DNA-directed RNA polymerase III subunit RPC6 (POLR3F) in Homo sapiens

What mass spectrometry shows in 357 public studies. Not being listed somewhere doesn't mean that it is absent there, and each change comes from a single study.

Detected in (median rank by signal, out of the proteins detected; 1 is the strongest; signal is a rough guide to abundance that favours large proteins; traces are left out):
- Flp-In 293 cells	#2000 of 7700 (1 study)
- KM12 cells	#2000 of 6700 (1 study)
- hESC-derived organoids	#2100 of 7200 (1 study)
- AMO-1 cells	#1400 of 2600 (1 study)
- mammary epithelial and breast cancer cell lines	#1800 of 4300 (1 study)
- pancreatic cancer cells	#2400 of 7000 (2 studies, 2000 to 2800)
- Flp-In T-REx 293 cells	#2600 of 8300 (1 study)
- H460 cells	#2300 of 6500 (1 study)
- NCI-H660 cells	#2900 of 9500 (1 study)
- iPSC-derived dopaminergic neurons	#2800 of 8800 (1 study)
- A2780 cells	#2700 of 7300 (3 studies, 2300 to 3000)
- T-REx-293 cells	#2600 of 7100 (2 studies, 2300 to 3000)
- LP-1 cells	#2900 of 8100 (1 study)
- 1321N1 cells	#3300 of 11000 (1 study)
- GSC456 glioblastoma stem cells	#2700 of 7000 (1 study)
- MelJuSo cells	#2600 of 6700 (1 study)
- OPM-2 cells	#2900 of 8100 (1 study)
- A375R cells	#2400 of 5600 (1 study)
- A375 cells	#2700 of 6800 (7 studies, 1900 to 3600)
- prostate cancer cells	#3200 of 9600 (1 study)
- mobilized peripheral blood CD34+ cells	#3000 of 8300 (1 study)
- K562 cells	#2800 of 7100 (11 studies, middle half 2500 to 3400)
- cancer cell lines	#2900 of 7300 (1 study)
- QBI-293 cells	#2800 of 7000 (1 study)
- EBC-1 cells	#2900 of 7100 (1 study)
- VL-17A cells	#2700 of 6100 (1 study)
- HEK293T cells	#2800 of 6700 (24 studies, middle half 2300 to 3400)
- cultured breast cell line	#2900 of 6900 (1 study)
- LN-229 cells	#1800 of 2900 (1 study)
- RKO cells	#2900 of 7100 (4 studies, 2700 to 3700)
- HMy2.C1R cells	#3100 of 7700 (1 study)
- EA.hy926 cells	#3100 of 7900 (2 studies, 2300 to 3900)
- colorectal tumor	#3200 of 8000 (2 studies, 750 to 5600)
- PSN1 cells	#3300 of 8900 (1 study)
- SUM159PT cells	#2800 of 6000 (2 studies, 1700 to 3800)
- HEK293 Flp-In cells	#3300 of 8400 (1 study)
- peripheral blood leukocytes	#2300 of 4100 (1 study)
- iPSC-derived cardiomyocytes	#3800 of 11000 (1 study)
- AC16 cells	#2900 of 6500 (2 studies)
- HL-60 cells	#2700 of 5600 (2 studies, 1800 to 3700)
- melanoma cells	#3200 of 7400 (1 study)
- Merkel cell carcinoma xenograft tumor (Homo sapiens with Mus musculus)	#3800 of 11000 (1 study)
- lung tumor	#3100 of 6800 (2 studies, 2000 to 4100)
- leukemic stem/progenitor cells	#3300 of 7800 (1 study)
- lung adenocarcinoma cells	#3200 of 7100 (2 studies, 1700 to 4700)
- HEK293 cells	#3200 of 7100 (26 studies, middle half 2800 to 4000)
- GP2d cells	#3000 of 6200 (1 study)
- iPSC-derived neurons	#3400 of 8100 (3 studies, 2200 to 4400)
- MM.1S cells	#3200 of 6800 (5 studies, 2700 to 4900)
- PC-3 cells	#3300 of 7500 (4 studies, 2000 to 5100)
- MV4-11 cells	#3300 of 7400 (3 studies, 3300 to 5100)
- ovarian clear cell carcinoma cells	#3000 of 6100 (1 study)
- Jurkat cells	#3400 of 7500 (9 studies, middle half 3300 to 4500)
- trophectoderm-like cells	#3700 of 8600 (1 study)
- KM12C cells	#3300 of 6800 (1 study)
- HEK293T cells (Homo sapiens with Severe acute respiratory syndrome coronavirus 2)	#2900 of 5200 (1 study)
- induced pluripotent stem cells	#3600 of 7800 (11 studies, middle half 2800 to 4400)
- Kasumi-1 cells	#2700 of 4500 (1 study)
- iPSC-derived midbrain progenitor cells	#3300 of 6700 (1 study)
- cholangiocytes	#3500 of 7500 (1 study)
- AML cells	#3100 of 5700 (2 studies, 2800 to 3400)
- ES-2 cells	#2900 of 4800 (1 study)
- HCT116 cells	#3400 of 6700 (15 studies, middle half 2900 to 3900)
- H441 cells	#3700 of 7700 (2 studies, 3400 to 3900)
- tumor	#3300 of 6200 (1 study)
- KM12SM cells	#3400 of 6700 (1 study)
- neural stem cells	#3900 of 8400 (2 studies, 3700 to 4000)
- HepG2 cells	#3700 of 7800 (12 studies, middle half 3000 to 4000)
- H1299 cells	#3300 of 5900 (2 studies, 2500 to 4000)
- SK-MEL-147 cells	#3800 of 8000 (1 study)
- HAP1 cells	#3600 of 7100 (8 studies, middle half 3200 to 4000)
- SW620 cells	#3500 of 6800 (3 studies, 3500 to 4800)
- iPSC-derived endothelial cells	#3500 of 6700 (1 study)
- HFFF-TERT fibroblasts (Homo sapiens with human cytomegalovirus)	#3300 of 5800 (1 study)
- A549-ACE2 cells	#3100 of 5100 (1 study)
- MCF-7 cells	#3800 of 7600 (10 studies, middle half 3400 to 4700)
- SK-N-BE(2) cells	#3600 of 6800 (2 studies, 3000 to 4200)
- colon cancer cells	#3400 of 6100 (1 study)
- BE(2)-C cells	#3800 of 7400 (1 study)
- SK-MEL-2 cells	#3500 of 6600 (1 study)
- HMC3 cells	#3900 of 8100 (2 studies, 3700 to 4200)
- KM12L4a cells	#3300 of 5600 (1 study)
- iPSC-derived cardiomyocyte differentiation culture	#2900 of 4400 (1 study)
- LNCaP cells	#3600 of 6600 (3 studies, 3100 to 3700)
- JJN-3 cells	#4000 of 8400 (1 study)
- NCI-H1568 cells	#3700 of 7200 (1 study)
- medulloblastoma tumor	#4000 of 8300 (1 study)
- neural progenitor cells	#3800 of 7300 (3 studies, 3400 to 4700)
- iPSC-derived midbrain dopaminergic neurons	#3700 of 6800 (2 studies, 3200 to 4100)
- MD55A3 cells	#3900 of 7700 (1 study)
- JHOC-5 cells	#3700 of 6900 (2 studies, 3400 to 4000)
- LX-2 cells	#3800 of 7300 (2 studies, 3100 to 4500)
- kidney	#3600 of 6400 (1 study)
- U937 cells	#3800 of 7300 (1 study)
- THP-1 cells	#3500 of 6200 (2 studies, 3200 to 3900)
- HFFF-TERT fibroblasts (Homo sapiens with Human betaherpesvirus 5)	#4000 of 7800 (1 study)
- iPSC-derived neuronal cells	#3900 of 7600 (1 study)
- colon organoids	#3900 of 7500 (1 study)
- Ramos cells	#3700 of 6600 (1 study)
- testis	#3400 of 5700 (1 study)
- LS180 cells	#4700 of 11000 (1 study)
- osteosarcoma cells	#3800 of 7100 (1 study)
- U2OS cells	#4100 of 8100 (4 studies, 3800 to 4500)
- SK-MEL-28 cells	#4700 of 11000 (1 study)
- T47D cells	#3300 of 5300 (2 studies, 3100 to 3600)
- K029A cells	#3700 of 6600 (1 study)
- 22Rv1 cells	#3600 of 6300 (4 studies, 2100 to 4600)
- SW1463 cells	#4300 of 8600 (1 study)
- embryoid bodies	#3900 of 7200 (1 study)
- BT-474 cells	#3600 of 6100 (3 studies, 2800 to 5400)
- HT-29 cells	#4200 of 8300 (4 studies, 4000 to 4900)
- aortic smooth muscle cells	#3400 of 5300 (1 study)
- colorectal cancer organoids	#3700 of 6200 (1 study)
- MEL202 R625G-DEG cells	#4200 of 7900 (1 study)
- A549 cells (Homo sapiens with Simian adenovirus Y25 with Severe acute respiratory syndrome coronavirus 2)	#3800 of 6400 (1 study)
- HCT-15 cells	#3600 of 5900 (2 studies, 3200 to 4100)
- NCI-H929 cells	#4400 of 8500 (1 study)
- medulloblastoma	#4200 of 7700 (2 studies, 4000 to 4400)
- MDA-MB-231 cells	#4400 of 8500 (6 studies, 2700 to 5500)
- EGI-1 cells	#3700 of 5800 (1 study)
- glioma stem cells	#4400 of 8500 (2 studies, 4100 to 4800)
- HFFF-TERT fibroblasts (Homo sapiens with Vaccinia virus)	#3700 of 5800 (1 study)
- A549-ACE2 cells (Homo sapiens with Severe acute respiratory syndrome coronavirus 2)	#3700 of 5700 (2 studies, 3100 to 4300)
- OCI-Ly1 cells	#4300 of 7900 (1 study)
- SH-SY5Y cells	#4400 of 8000 (10 studies, middle half 3800 to 4700)
- A549 cells	#4200 of 7400 (15 studies, middle half 3800 to 4600)
- HT-1080 cells	#4400 of 8200 (1 study)
- Panc-1 cells	#4000 of 6600 (5 studies, 3500 to 4200)
- cultured adipocytes	#3800 of 6000 (1 study)
- fibroblasts (Homo sapiens with human cytomegalovirus)	#4000 of 6600 (1 study)
- tumor pericytes	#3700 of 5600 (1 study)
- HFFF-TERT fibroblasts	#3700 of 5700 (1 study)
- SNU-C5 cells (Homo sapiens with Escherichia coli)	#4700 of 9100 (1 study)
- SW480 cells	#4300 of 7400 (6 studies, 2800 to 5100)
- MEG-01 cells	#4200 of 7300 (2 studies, 3500 to 5000)
- KCNR cells	#4600 of 8700 (1 study)
- MCF10A cells	#4200 of 7300 (4 studies, 3800 to 4600)
- SNU-C5 cells	#4400 of 8000 (1 study)
- pluripotent stem cells	#3800 of 5600 (1 study)
- MAST109 cells	#4700 of 8700 (1 study)
- SK-BR-3 cells	#3700 of 5600 (1 study)
- MFM223 and MDA-MB-231 cells	#4200 of 6900 (1 study)
- SKOV3-IP1 cells	#4000 of 6300 (1 study)
- cerebral organoids	#4300 of 7200 (2 studies, 4200 to 4400)
- NB1 cells	#4700 of 8300 (2 studies, 4300 to 5100)
- NCI-H1975 cells	#4600 of 7900 (1 study)
- lymphoma cell lines	#4900 of 9100 (1 study)
- Huh7 cells (Homo sapiens with SARS coronavirus)	#4100 of 6500 (1 study)
- GAMG cells	#4400 of 7400 (1 study)
- OVCAR-8 cells	#4200 of 6600 (1 study)
- HUVEC	#4800 of 8500 (3 studies, 3700 to 5200)
- TIG-3 cells	#4200 of 6700 (1 study)
- prostate cancer organoids	#4400 of 7100 (1 study)
- LPS141 cells	#4200 of 6600 (1 study)
- LS1034 cells	#4600 of 7900 (1 study)
- Mast97 cells	#4900 of 8700 (1 study)
- urothelial cells (Homo sapiens with BK polyomavirus)	#4500 of 7500 (1 study)
- MIA PaCa-2 cells	#4300 of 6800 (3 studies, 3200 to 4500)
- A549 cells (Homo sapiens with Influenza A virus)	#4900 of 8800 (2 studies, 4500 to 5200)
- OECM-1 cells	#4300 of 6700 (1 study)
- NALM-6 cells	#4700 of 8100 (1 study)
- skin tumor	#4200 of 6500 (1 study)
- umbilical vein endothelial cells	#4200 of 6500 (1 study)
- giant cell tumor of bone cells	#4400 of 7000 (1 study)
- BT-549 cells	#4100 of 6100 (2 studies, 3100 to 5200)
- BLM cells	#4600 of 7700 (1 study)
- urothelial cells	#4600 of 7500 (1 study)
- brain endothelial cells	#4900 of 8500 (1 study)
- HaCaT cells	#5100 of 9000 (2 studies, 4700 to 5400)
- ovarian tumor	#5100 of 8900 (1 study)
- A673 cells	#4300 of 6300 (1 study)
- aortic endothelial cells	#5000 of 8600 (1 study)
- liver metastasis	#4500 of 7000 (1 study)
- embryonic stem cells	#5100 of 9000 (3 studies, 3900 to 6000)
- THP-1 macrophages (Homo sapiens with Vaccinia virus)	#4600 of 7200 (1 study)
- iPSC-derived macrophages	#5200 of 9100 (1 study)
- THP-1 macrophages	#4600 of 7100 (1 study)
- Huh7 cells	#4700 of 7500 (8 studies, middle half 4300 to 5000)
- MDA-MB-468 cells	#5700 of 11000 (1 study)
- 293T cells	#4800 of 7600 (1 study)
- endothelial colony forming cells	#5000 of 8300 (1 study)
- NCI-H2030 cells	#4400 of 6200 (1 study)
- 293T cells (Homo sapiens with Severe acute respiratory syndrome coronavirus 2)	#4900 of 7600 (1 study)
- D283 Med cells	#5500 of 9600 (1 study)
- Huh7 cells (Homo sapiens with Severe acute respiratory syndrome coronavirus 2)	#4900 of 7600 (1 study)
- exocrine pancreas	#4600 of 6700 (1 study)
- bone marrow mesenchymal stem cells	#4700 of 7100 (1 study)
- TEX cells	#4600 of 6800 (1 study)
- fibroblasts	#4900 of 7500 (2 studies, 4800 to 5000)
- skin organoid epidermis	#4800 of 7100 (1 study)
- transplanted colon organoids	#4700 of 6700 (1 study)
- fibroblasts (Homo sapiens with Murine respirovirus)	#4900 of 7300 (1 study)
- osteoblasts	#4800 of 7100 (1 study)
- RC-K8 cells	#5100 of 7800 (1 study)
- kidney tubular epithelial cells	#5600 of 9200 (1 study)
- DLD-1 cells	#5700 of 9300 (2 studies, 5200 to 6200)
- cardiac endothelial cells	#5400 of 8400 (1 study)
- liver endothelial cells	#5500 of 8400 (1 study)
- renal proximal tubular epithelial cells (Homo sapiens with BK polyomavirus)	#5200 of 7500 (1 study)
- renal proximal tubular epithelial cells	#5200 of 7500 (1 study)
- induced neurons	#5300 of 7600 (3 studies, 3900 to 6400)
- lung endothelial cells	#5600 of 8500 (1 study)
- foreskin fibroblasts	#5900 of 9000 (1 study)
- kidney endothelial cells	#5700 of 8500 (1 study)
- lentoid bodies	#5800 of 8700 (1 study)
- blood outgrowth endothelial cells	#5700 of 8300 (1 study)

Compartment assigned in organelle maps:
- nucleus	NCI-H1568 cells, NCI-H1975 cells, NCI-H2009 cells, NCI-H727 cells
- high-density nucleosol, including ribosome	MCF7 cells, NCI-H322 cells
- proteasome (UniProt gives nucleus)	CFBE41o- cells

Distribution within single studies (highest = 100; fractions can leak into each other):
- RKO cells 100, induced pluripotent stem cells 69, HT-29 cells 56
- A375 cells 100, SK-MEL-3 cells 85, RPMI-7951 cells 57, G-361 cells 55, down to SK-MEL-1 cells 26
- HEK293T cells 100, SK-N-AS cells 92, Jurkat cells 59, CAL-33 cells 42
- HLE cells 100, HepG2 cells 72, HLF cells 67, PH5CH hepatocytes 62, down to PLC/PRF/5 cells 33
- SK-MEL-147 cells 100, K562 cells 69, NCI-H1975 cells 67, SK-MEL-2 cells 66, down to A431 cells 36
- HLE cells 100, PH5CM-LTb1 cells 92, PH5CH-LTm cells 78, HepG2 cells 72, down to PLC/PRF/5 cells 33
- K562 cells 100, MOLM-16 cells 63, NOMO-1 cells 41

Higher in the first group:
- heat shock vs control, in crude chromatin fraction of human HEK293 cells: 2× (n=3)
- heat shock followed by recovery vs control, in crude chromatin fraction of human HEK293 cells: 2× (n=3)
- iPSC 201B7 vs parental dermal fibroblasts, in human induced pluripotent stem cells 201B7 vs human dermal fibroblasts HDF1388 in culture: quantified only in iPSC (n=3)
- day 3 vs day 0 of doxycycline-induced NGN3 differentiation, in human NGN3-inducible iPSC-derived neurons (NGN3m line) differentiated in culture: 1.5× (n=3)
- erdafitinib-resistant vs parental, in human JMSU1 bladder cancer cells: 1.8× (n=3)
- imatinib-resistant ImR vs parental K562, both drug-free, in human K562 chronic myeloid leukemia cells and their imatinib-resistant derivative ImR: 2.1× (n=4)
- LNCaP prostate cancer cells vs benign RWPE-1 cells, both in MEM, in human LNCaP prostate cancer cells vs human RWPE-1 benign prostate epithelial cells: 1.7× (n=3)
- cisplatin-resistant vs cisplatin-sensitive, in human MDA-MB-231 triple-negative breast cancer cells: 1.5× (n=3)
- doxycycline-induced CTTN knockdown vs uninduced, in Mel-167 circulating melanoma tumor cell line with doxycycline-inducible CTTN shRNA: 1.6× (n=3)

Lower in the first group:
- riboflavin-deficient vs 1 µM riboflavin medium, 96 h, in human A375 melanoma cells: 1.6× (n=5)
- riboflavin-deficient vs 1 µM riboflavin medium, 144 h, in human A375 melanoma cells: 2.5× (n=5)
- doxycycline-induced EWSR1-FLI1 knockdown vs untreated, in human A673 Ewing sarcoma cells with doxycycline-inducible EWSR1-FLI1 shRNA: 1.9× (n=3)
- STBD1 siRNA knockdown vs control siRNA, in human clear cell renal cell carcinoma (ccRCC) cell line cells: 1.6× (n=3)
- differentiated cells vs stem cells, in differentiated epithelial cells of human colon organoids grown in vitro vs stem cells of human colon organoids grown in vitro: 1.6× (n=3)
- cortical organoids (IDMA medium) vs undifferentiated iPSCs, in 10-week cortical organoids differentiated from human induced pluripotent stem cells vs human induced pluripotent stem cells (UCLiOO017-A-1 line): quantified only in iPSC (n=3)
- embryoid body differentiation vs undifferentiated stem cells, in embryoid bodies differentiated from human HS980 embryonic stem cells vs human HS980 embryonic stem cells: 1.4× (n=3)
- YRDC knockdown vs control knockdown, both in high threonine medium, in human GSC456 glioblastoma stem cells: 1.3× (n=4)
- COX6B1 knockout vs wild type, in human HEK293 cells: 2.3× (n=3)
- chronic heat stress 39 °C for 4 days vs 37 °C, wild type, in human HEK293T cells: 1.5× (n=3)
- RSL3 vs vehicle (DMSO), in human HT-1080 fibrosarcoma cells: 1.5× (n=3)
- serum starvation (0.01% FBS, 1 day) vs complete medium, in proliferative early-passage human IMR90 lung fibroblasts: 1.6× (n=3)
- induced hepatocytes vs iPSCs, both control, in induced hepatocytes differentiated from human iPSCs in culture vs human induced pluripotent stem cells: quantified only in iPSC control (n=5)
- Ngn2-induced neurons (18 days) vs hiPSCs, in human hiPSC-derived Ngn2-induced neurons vs human hiPSCs: 2.5× (n=2)
- day 7 of neuronal induction vs undifferentiated iPSCs, in human iPSC-derived cells carrying doxycycline-inducible NGN2, cultured feeder-free: 1.6× (n=3)
- day 14 of neuronal induction vs undifferentiated iPSCs, in human iPSC-derived cells carrying doxycycline-inducible NGN2, cultured feeder-free: 1.6× (n=3)
- day 17 of differentiation vs day 0, in human induced pluripotent stem cells differentiated into keratinocytes in culture: 1.6× (n=5)
- day 7 of neuronal differentiation vs undifferentiated iPSCs, in human KOLF2.1J iPSCs differentiated into neurons in culture: 1.7× (n=5)
- day 10 of neuronal differentiation vs undifferentiated iPSCs, in human KOLF2.1J iPSCs differentiated into neurons in culture: 1.7× (n=5)
- day 14 of neuronal differentiation vs undifferentiated iPSCs, in human KOLF2.1J iPSCs differentiated into neurons in culture: 1.5× (n=5)
- day 21 of neuronal differentiation vs undifferentiated iPSCs, in human KOLF2.1J iPSCs differentiated into neurons in culture: 1.7× (n=5)
- day 28 of neuronal differentiation vs undifferentiated iPSCs, in human KOLF2.1J iPSCs differentiated into neurons in culture: 1.8× (n=5)
- day 5 vs day 3 of doxycycline-induced NGN3 differentiation, in human NGN3-inducible iPSC-derived neurons (NGN3m line) differentiated in culture: 1.8× (n=3)
- day 11 of differentiation vs day 0 iPSCs, in human Ff-I01 iPSCs differentiated into hepatocyte-like cells in 2D culture: 1.4× (n=3)
- day 13 of differentiation vs day 0 iPSCs, in human Ff-I01 iPSCs differentiated into hepatocyte-like cells in 2D culture: 1.8× (n=3)
- day 17 of differentiation vs day 0 iPSCs, in human Ff-I01 iPSCs differentiated into hepatocyte-like cells in 2D culture: 2.2× (n=2)
- day 21 of differentiation vs day 0 iPSCs, in human Ff-I01 iPSCs differentiated into hepatocyte-like cells in 2D culture: 2.7× (n=3)
- apical-out suspension culture vs Matrigel culture, both in differentiation medium for 6 days, in human jejunal enteroids derived from adult stem cells: quantified only in Matrigel enteroids (n=4)
- palbociclib (7 days) vs DMSO, in serum-containing medium, in human MDA-MB-231 breast cancer cells: 2.1× (n=2)
- palbociclib (7 days) vs DMSO, serum-free medium for the last 24 h, in human MDA-MB-231 breast cancer cells: 1.7× (n=3)
- RMC-7977 (168 h) vs DMSO, in human PANC-1 pancreatic cancer cells: 1.9× (n=3)
- day 8 vs day 0 of neuronal induction, 2D culture, in human ReNcell neural stem cells differentiated into neurons: 1.8× (n=2)
- day 18 vs day 0 of neuronal induction, 2D culture, in human ReNcell neural stem cells differentiated into neurons: 1.5× (n=2)
- day 3 vs day 0 of neuronal induction, 3D culture, in human ReNcell neural stem cells differentiated into neurons: 1.6× (n=2)
- day 8 vs day 0 of neuronal induction, 3D culture, in human ReNcell neural stem cells differentiated into neurons: 1.7× (n=2)
- day 18 vs day 0 of neuronal induction, 3D culture, in human ReNcell neural stem cells differentiated into neurons: 1.7× (n=2)
- 32 °C vs 37 °C in CPSF6 knockdown cells, in human U-2 OS osteosarcoma cells: quantified only in CPSF6 KD 37 °C (n=4)

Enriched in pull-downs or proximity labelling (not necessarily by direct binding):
- IQGAP3 promoter region 1 DNA pull-down vs control pull-down, in biotinylated DNA pull-downs from nuclear extracts of human glioblastoma stem cells: 9.7× (n=2)
- IQGAP3 promoter region 2 DNA pull-down vs control pull-down, in biotinylated DNA pull-downs from nuclear extracts of human glioblastoma stem cells: 12× (n=2)
- TurboID-PARP7 pull-down vs parental cells without TurboID, in streptavidin pull-downs of biotinylated proteins from human HAP1 cells: quantified only in TurboID-PARP7 (n=3)
- anti-IGF2BP3 pull-down vs control IgG, DMSO vehicle, in anti-IGF2BP3 or control IgG immunoprecipitates from human HCT116 cells: quantified only in IGF2BP3 DMSO (n=3)
- anti-IGF2BP3 pull-down vs control IgG, tunicamycin, in anti-IGF2BP3 or control IgG immunoprecipitates from human HCT116 cells: quantified only in IGF2BP3 tunicamycin (n=3)
- anti-IGF2BP3 pull-down with RNase wash vs control IgG, DMSO vehicle, in anti-IGF2BP3 or control IgG immunoprecipitates from human HCT116 cells: quantified only in IGF2BP3 DMSO RNase (n=3)
- FLAG-POLR3B wild type pull-down vs empty FLAG vector, both with riluzole, in anti-FLAG pull-downs from human HEK293 cells transfected with FLAG-tagged constructs: quantified only in WT riluzole (n=3)
- nucleosome pull-down vs empty beads, in streptavidin-bead pull-downs from human HEK293T cell lysate: 73× (n=3)
- chromatosome (unmodified H1.2) pull-down vs empty beads, in streptavidin-bead pull-downs from human HEK293T cell lysate: 43× (n=3)
- anti-BCOR pull-down vs rabbit IgG, DMSO-treated cells, in RIME pull-downs from human OCI-Ly7 lymphoma cells: quantified only in BCOR DMSO (n=4)
- double-stranded ISD vs single-stranded ISD DNA, in nucleic acid affinity pull-downs from lysates of human THP-1 cells: 14× (n=3)
- TurboID-Δ133p53β pull-down vs TurboID alone, in streptavidin pull-downs from human U2OS Flp-In T-REx cells expressing TurboID fusions, induced with tetracycline for 24 h: quantified only in Δ133p53β (n=3)

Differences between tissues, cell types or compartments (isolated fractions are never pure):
- immortalized HCMEC/D3 cells vs primary HBMVEC, in Homo sapiens: 1.8× higher (n=3)
- nuclear fraction vs cytoplasmic fraction, in Homo sapiens HEK293F cells: 2× higher (n=4)
- RKO cells vs iPSCs, in Homo sapiens: 1.4× higher (n=3)

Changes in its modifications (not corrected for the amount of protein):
- Y114 phosphorylation (Q9H1D9): vvDD-IL2 vaccinia virus infection vs mock, in human PANC-1 pancreatic carcinoma cells: 1.9× higher (n=4)